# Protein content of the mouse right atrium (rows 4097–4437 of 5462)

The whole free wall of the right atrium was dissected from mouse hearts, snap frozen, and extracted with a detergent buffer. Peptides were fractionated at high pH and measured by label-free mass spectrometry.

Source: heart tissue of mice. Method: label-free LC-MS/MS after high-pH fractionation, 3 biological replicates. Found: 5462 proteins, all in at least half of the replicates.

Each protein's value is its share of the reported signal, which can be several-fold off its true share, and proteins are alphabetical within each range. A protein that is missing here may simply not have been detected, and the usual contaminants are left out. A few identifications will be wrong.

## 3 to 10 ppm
gene	protein
Aamp	angio-associated migratory protein
Abcc1	Multidrug resistance-associated protein 1
Abcd4	Lysosomal cobalamin transporter ABCD4
Abhd18	Protein ABHD18
Abhd5	1-acylglycerol-3-phosphate O-acyltransferase ABHD5
Abhd6	Monoacylglycerol lipase ABHD6
Acbd5	Acyl-CoA-binding domain-containing protein 5
Acot8	Acyl-coenzyme A thioesterase 8
Afg3l1	Mitochondrial inner membrane m-AAA protease component AFG3L1
Aftph	Aftiphilin
Alg13	UDP-N-acetylglucosamine transferase subunit ALG13
Ampd2	AMP deaminase 2
Anapc4	Anaphase-promoting complex subunit 4
Ankmy2	Ankyrin repeat and MYND domain-containing protein 2
Ankrd13a	Ankyrin repeat domain-containing protein 13A
Ankrd40	Ankyrin repeat domain-containing protein 40
Ankrd44	ankyrin repeat domain 44
Ap1s1	AP-1 complex subunit sigma-1A
Ap3s2	AP-3 complex subunit sigma-2
Apbb1	amyloid beta (A4) precursor protein-binding, family B, member 1
Apbb2	Amyloid beta precursor protein binding family B member 2
App	Amyloid-beta precursor protein
Arl1	ADP-ribosylation factor-like protein 1
Arl2	ADP-ribosylation factor-like protein 2
Arln	Sarcoplasmic/endoplasmic reticulum calcium ATPase regulator ARLN
Asap1	Arf-GAP with SH3 domain, ANK repeat and PH domain-containing protein 1
Atg5	Autophagy protein 5
Atp1b2	Sodium/potassium-transporting ATPase subunit beta-2
Atp2a1	Sarcoplasmic/endoplasmic reticulum calcium ATPase 1
Atp2c1	Calcium-transporting ATPase type 2C member 1
Atp7a	ATPase, Cu++ transporting, alpha polypeptide
AU022252	Uncharacterized protein C1orf50 homolog
Babam2	BRISC and BRCA1-A complex member 2
Bak1	Bcl-2 homologous antagonist/killer
BC017158	cDNA sequence BC017158
Bche	Cholinesterase
Bltp1	Bridge-like lipid transfer protein family member 1
Bmx	BMX non-receptor tyrosine kinase
Bod1	Biorientation of chromosomes in cell division protein 1
Borcs6	BLOC-1-related complex subunit 6
Brd4	Bromodomain-containing protein 4
C2	Complement C2
C2cd5	C2 domain-containing protein 5
Ca4	Carbonic anhydrase 4
Ca8	Carbonic anhydrase-related protein
Cacna1c	calcium channel, voltage-dependent, L type, alpha 1C subunit
Capn5	Calpain-5
Cask	Peripheral plasma membrane protein CASK
Casz1	castor zinc finger 1
Ccdc12	Coiled-coil domain-containing protein 12
Ccdc186	Coiled-coil domain-containing protein 186
Ccny	Cyclin-Y
Ccpg1	Cell cycle progression protein 1
Cd44	CD44 antigen
Cdc34	Ubiquitin-conjugating enzyme E2 R1
Cebpzos	Protein CEBPZOS
Cela1	Chymotrypsin-like elastase family member 1
Celsr1	Cadherin EGF LAG seven-pass G-type receptor 1
Chkb	Choline/ethanolamine kinase
Chmp7	Charged multivesicular body protein 7
Ciao2b	Cytosolic iron-sulfur assembly component 2B
Clec1b	C-type lectin domain family 1 member B
Cnot10	CCR4-NOT transcription complex subunit 10
Cog2	Conserved oligomeric Golgi complex subunit 2
Cog3	component of oligomeric golgi complex 3
Cog6	component of oligomeric golgi complex 6
Commd4	COMM domain-containing protein 4
Coq8b	aarF domain containing kinase 4
Cpsf3	Cleavage and polyadenylation specificity factor subunit 3
Cpsf7	Cleavage and polyadenylation specificity factor subunit 7
Crbn	Protein cereblon
Crym	Ketimine reductase mu-crystallin
Csnk1d	Casein kinase I isoform delta
Cstf3	Cleavage stimulation factor subunit 3
Ctnna2	Catenin alpha-2
Ctnnal1	Alpha-catulin
Ctnnbl1	Beta-catenin-like protein 1
Ctps2	CTP synthase 2
Ctrb1	Chymotrypsinogen B
Cul4b	Cullin-4B
Cyp4b1	Cytochrome P450 4B1
Daam2	Disheveled-associated activator of morphogenesis 2
Dcaf7	DDB1- and CUL4-associated factor 7
Dclk1	Serine/threonine-protein kinase DCLK1
Dctpp1	dCTP pyrophosphatase 1
Ddx50	ATP-dependent RNA helicase DDX50
Dennd5a	DENN domain-containing protein 5A
Dgke	Diacylglycerol kinase epsilon
Dmxl1	Dmx-like 1
Dnajc2	DnaJ homolog subfamily C member 2
Dnajc25	DnaJ homolog subfamily C member 25
Dnm3	Dynamin-3
Dohh	Deoxyhypusine hydroxylase
Dok7	docking protein 7
Dpp7	Dipeptidyl peptidase 2
Dtd2	D-aminoacyl-tRNA deacylase 2
Dusp28	Dual specificity phosphatase 28
Efr3a	Protein EFR3 homolog A
Elp2	Elongator complex protein 2
Elp4	Elongator complex protein 4
Emc10	ER membrane protein complex subunit 10
Emc3	ER membrane protein complex subunit 3
Emc4	ER membrane protein complex subunit 4
ENSMUSG00000024592	Glutaredoxin-like protein C5orf63 homolog
ENSMUSG00000044148	Uncharacterized protein CXorf38 homolog
ENSMUSG00000050705	RIKEN cDNA 2310061I04 gene
Erlec1	Endoplasmic reticulum lectin 1
Ext2	Exostosin-2
Extl2	Exostosin-like 2
Eya3	eyes absent 3 homolog (Drosophila)
Fam20b	Glycosaminoglycan xylosylkinase
Fam50a	Protein FAM50A
Fam98c	family with sequence similarity 98, member C
Fbxl20	F-box/LRR-repeat protein 20
Fgf12	Fibroblast growth factor 12
Gas6	Growth arrest-specific protein 6
Gde1	Glycerophosphodiester phosphodiesterase 1
Ggh	Gamma-glutamyl hydrolase
Gigyf2	GRB10-interacting GYF protein 2
Gimap8	GTPase, IMAP family member 8
Gja5	Gap junction alpha-5 protein
Gnb3	Guanine nucleotide-binding protein G(I)/G(S)/G(T) subunit beta-3
Gpat3	Glycerol-3-phosphate acyltransferase 3
Gstm4	Glutathione S-transferase Mu 4
Gulp1	PTB domain-containing engulfment adapter protein 1
H1fx	H1 histone family, member X
Hdac10	Polyamine deacetylase HDAC10
Hdac4	Histone deacetylase 4
Hnrnph3	heterogeneous nuclear ribonucleoprotein H3
Hspa14	Heat shock 70 kDa protein 14
Hyal2	Hyaluronidase-2
Ifi204	Interferon-activable protein 204
Igf2bp2	Insulin-like growth factor 2 mRNA-binding protein 2
Igfbp4	Insulin-like growth factor-binding protein 4
Il6st	Interleukin-6 receptor subunit beta
Inpp4b	Type II inositol 3,4-bisphosphate 4-phosphatase
Inpp5j	Phosphatidylinositol 4,5-bisphosphate 5-phosphatase A
Iqsec1	IQ motif and Sec7 domain 1
Irgm2	Immunity-related GTPase family M protein 2
Itfg2	KICSTOR complex protein ITFG2
Itpr2	Inositol 1,4,5-trisphosphate-gated calcium channel ITPR2
Ivns1abp	Influenza virus NS1A-binding protein homolog
Jam2	Junctional adhesion molecule B
Jmjd7	Bifunctional peptidase and (3S)-lysyl hydroxylase Jmjd7
Jmy	junction-mediating and regulatory protein
Jpt2	Jupiter microtubule associated homolog 2
Kdm3b	Lysine-specific demethylase 3B
Kdsr	3-ketodihydrosphingosine reductase
Kel	Kell blood group glycoprotein homolog
Khdrbs3	KH domain-containing, RNA-binding, signal transduction-associated protein 3
Lamtor4	Ragulator complex protein LAMTOR4
Larp4b	La-related protein 4B
Lcat	Phosphatidylcholine-sterol acyltransferase
Lmod3	Leiomodin-3
Lonp2	Lon protease homolog 2, peroxisomal
Lrrc10	Leucine-rich repeat-containing protein 10
Lrrc8c	Volume-regulated anion channel subunit LRRC8C
Lrrfip1	Leucine-rich repeat flightless-interacting protein 1
Ly6g6f	lymphocyte antigen 6 complex, locus G6F
Lyrm1	LYR motif-containing protein 1
Magt1	Dolichyl-diphosphooligosaccharide--protein glycosyltransferase subunit MAGT1
Map7	microtubule-associated protein 7
Mbd2	Methyl-CpG-binding domain protein 2
Mcf2l	mcf.2 transforming sequence-like
Metap1d	Methionine aminopeptidase 1D, mitochondrial
Mgrn1	E3 ubiquitin-protein ligase MGRN1
Mical1	[F-actin]-monooxygenase MICAL1
Micall1	MICAL-like protein 1
Mink1	misshapen-like kinase 1 (zebrafish)
Mios	GATOR2 complex protein MIOS
Mknk1	MAP kinase-interacting serine/threonine kinase 1
Mlst8	Target of rapamycin complex subunit LST8
Mospd1	Motile sperm domain-containing protein 1
Mov10	Moloney leukemia virus 10
Mprip	Myosin phosphatase Rho-interacting protein
Mrm1	rRNA methyltransferase 1, mitochondrial
Mrpl42	Large ribosomal subunit protein mL42
Mrpl51	Large ribosomal subunit protein mL51
Mta1	Metastasis-associated protein MTA1
Mthfd2l	Bifunctional methylenetetrahydrofolate dehydrogenase/cyclohydrolase 2, mitochondrial
Mtmr6	Phosphatidylinositol-3,5-bisphosphate 3-phosphatase MTMR6
Mto1	mitochondrial translation optimization 1 homolog (S. cerevisiae)
Mtrf1l	Peptide chain release factor 1-like, mitochondrial
Myo6	Unconventional myosin-VI
Naa20	N(alpha)-acetyltransferase 20, NatB catalytic subunit
Naa30	N(alpha)-acetyltransferase 30, NatC catalytic subunit
Naa35	N-alpha-acetyltransferase 35, NatC auxiliary subunit
Nanp	N-acylneuraminate-9-phosphatase
Nat2	Arylamine N-acetyltransferase 2
Nbeal1	neurobeachin like 1
Ndrg4	Protein NDRG4
Necap1	Adaptin ear-binding coat-associated protein 1
Nectin2	Nectin-2
Nemf	Ribosome quality control complex subunit NEMF
Neo1	Neogenin
Nhp2	H/ACA ribonucleoprotein complex subunit 2
Nkiras2	NF-kappa-B inhibitor-interacting Ras-like protein 2
Nova2	neuro-oncological ventral antigen 2
Nudt14	nudix (nucleoside diphosphate linked moiety X)-type motif 14
Nup35	Nucleoporin NUP35
Ocrl	Inositol polyphosphate 5-phosphatase OCRL
Pacs2	phosphofurin acidic cluster sorting protein 2
Padi2	Protein-arginine deiminase type-2
Papln	Papilin
Papss1	Bifunctional 3'-phosphoadenosine 5'-phosphosulfate synthase 1
Paqr9	Membrane progesterone receptor epsilon
Parl	Presenilin-associated rhomboid-like protein, mitochondrial
Pars2	prolyl-tRNA synthetase (mitochondrial)(putative)
Pdcd4	Programmed cell death protein 4
Pde6d	Retinal rod rhodopsin-sensitive cGMP 3',5'-cyclic phosphodiesterase subunit delta
Peak1	Inactive tyrosine-protein kinase PEAK1
Pex3	Peroxisomal biogenesis factor 3
Pex6	Peroxisomal ATPase PEX6
Pggt1b	protein geranylgeranyltransferase type I, beta subunit
Pgs1	CDP-diacylglycerol--glycerol-3-phosphate 3-phosphatidyltransferase, mitochondrial
Phactr4	Phosphatase and actin regulator 4
Phyhd1	phytanoyl-CoA dioxygenase domain containing 1
Pi4k2a	Phosphatidylinositol 4-kinase type 2-alpha
Pik3c3	Phosphatidylinositol 3-kinase catalytic subunit type 3
Pja2	E3 ubiquitin-protein ligase Praja-2
Pld3	5'-3' exonuclease PLD3
Plekha6	Pleckstrin homology domain-containing family A member 6
Plrg1	Pleiotropic regulator 1
Plxdc2	Plexin domain-containing protein 2
Pm20d1	N-fatty-acyl-amino acid synthase/hydrolase PM20D1
Polb	DNA polymerase beta
Ppp1r18	Phostensin
Ppp2r1b	protein phosphatase 2, regulatory subunit A, beta
Ppp2r2d	Serine/threonine-protein phosphatase 2A 55 kDa regulatory subunit B delta isoform
Ppp4r2	protein phosphatase 4, regulatory subunit 2
Prkce	Protein kinase C epsilon type
Ptprj	protein tyrosine phosphatase, receptor type, J
Rab28	Ras-related protein Rab-28
Rab31	Ras-related protein Rab-31
Rab3d	Ras-related protein Rab-3D
Rab9a	Ras-related protein Rab-9A
Rae1	mRNA export factor
Rap1gap2	Rap1 GTPase-activating protein 2
Rasa1	RAS p21 protein activator 1
Raver1	Ribonucleoprotein PTB-binding 1
Rb1cc1	RB1-inducible coiled-coil protein 1
Rbks	Ribokinase
Rbm17	Splicing factor 45
Rbm22	Pre-mRNA-splicing factor RBM22
Rbms2	RNA-binding motif, single-stranded-interacting protein 2
Reck	Reversion-inducing cysteine-rich protein with Kazal motifs
Rmc1	Regulator of MON1-CCZ1 complex
Rnf2	E3 ubiquitin-protein ligase RING2
Rnf207	RING finger protein 207
Rpl22l1	Ribosomal protein eL22-like 1
Rps6ka2	Ribosomal protein S6 kinase alpha-2
S100b	Protein S100-B
Sardh	Sarcosine dehydrogenase, mitochondrial
Scfd2	Sec1 family domain-containing protein 2
Seh1l	Nucleoporin SEH1
Selp	P-selectin
Serac1	Protein SERAC1
Sestd1	SEC14 domain and spectrin repeat-containing protein 1
Sfr1	Swi5-dependent recombination DNA repair protein 1 homolog
Sh2b1	SH2B adapter protein 1
Shc1	SHC-transforming protein 1
Sil1	Nucleotide exchange factor SIL1
Sin3a	Paired amphipathic helix protein Sin3a
Skt	Sickle tail protein
Slc14a1	Urea transporter 1
Slc1a5	solute carrier family 1 (neutral amino acid transporter), member 5
Slc25a15	Mitochondrial ornithine transporter 1
Sltm	SAFB-like transcription modulator
Smad4	Mothers against decapentaplegic homolog 4
Smarca2	SWI/SNF related, matrix associated, actin dependent regulator of chromatin, subfamily a, member 2
Smoc1	SPARC related modular calcium binding 1
Smyd5	Protein-lysine N-trimethyltransferase SMYD5
Snrpb2	U2 small nuclear ribonucleoprotein B''
Snw1	SNW domain containing 1
Snx18	sorting nexin 18
Spp2	Secreted phosphoprotein 24
Srrm1	serine/arginine repetitive matrix 1
Srsf10	Serine/arginine-rich splicing factor 10
Ssr3	Translocon-associated protein subunit gamma
Ssu72	RNA polymerase II subunit A C-terminal domain phosphatase SSU72
Stag1	Cohesin subunit SA-1
Stam2	Signal transducing adapter molecule 2
Stau2	Double-stranded RNA-binding protein Staufen homolog 2
Stk3	Serine/threonine-protein kinase 3
Stx2	syntaxin 2
Sumo3	Small ubiquitin-related modifier 3
Swi5	SWI5 recombination repair homolog (yeast)
Sympk	Symplekin
Sypl1	Synaptophysin-like protein 1
Syt1	Synaptotagmin-1
Sytl4	Synaptotagmin-like protein 4
Tacc1	transforming, acidic coiled-coil containing protein 1
Tap1	Antigen peptide transporter 1
Tap2	Antigen peptide transporter 2
Tbc1d22a	TBC1 domain family member 22A
Tbc1d5	TBC1 domain family member 5
Tbcd	Tubulin-specific chaperone D
Tbk1	Serine/threonine-protein kinase TBK1
Tbx20	T-box transcription factor TBX20
Tcp11l2	T-complex protein 11-like protein 2
Tdrkh	Tudor and KH domain-containing protein
Tex264	Testis-expressed protein 264 homolog
Tfb2m	Dimethyladenosine transferase 2, mitochondrial
Tgtp1	T cell specific GTPase 1
Thoc3	THO complex subunit 3
Tmcc1	Transmembrane and coiled-coil domains protein 1
Tmco1	Calcium load-activated calcium channel
Tmem126b	Complex I assembly factor TMEM126B, mitochondrial
Tmem141	Transmembrane protein 141
Tmem201	Transmembrane protein 201
Tnfaip8	tumor necrosis factor, alpha-induced protein 8
Tor1b	Torsin-1B
Trim3	Tripartite motif-containing protein 3
Trmt2a	tRNA (uracil-5-)-methyltransferase homolog A
Tspan7	Tetraspanin-7
Ubash3b	Ubiquitin-associated and SH3 domain-containing protein B
Ube2b	Ubiquitin-conjugating enzyme E2 B
Ube3c	Ubiquitin-protein ligase E3C
Ubp1	Upstream-binding protein 1
Unc45a	unc-45 homolog A (C. elegans)
Uqcc3	Ubiquinol-cytochrome-c reductase complex assembly factor 3
Uvrag	UV radiation resistance-associated protein
Vps37a	Vacuolar protein sorting-associated protein 37A
Vps52	Vacuolar protein sorting-associated protein 52 homolog
Washc1	WASH complex subunit 1
Washc3	WASH complex subunit 3
Washc4	WASH complex subunit 4
Wbp11	WW domain-binding protein 11
Wdr45b	WD repeat domain phosphoinositide-interacting protein 3
Wdr47	WD repeat-containing protein 47
Wnk2	WNK lysine deficient protein kinase 2
Xpo5	Exportin-5
Xrcc5	X-ray repair cross-complementing protein 5
Xrcc6	X-ray repair complementing defective repair in Chinese hamster cells 6
Yy1	Transcriptional repressor protein YY1
Zc2hc1a	Zinc finger C2HC domain-containing protein 1A
Zc3h14	Zinc finger CCCH domain-containing protein 14
Zc3h7b	zinc finger CCCH type containing 7B
Zfp185	zinc finger protein 185
Znrd2	Protein ZNRD2
Zranb2	Zinc finger Ran-binding domain-containing protein 2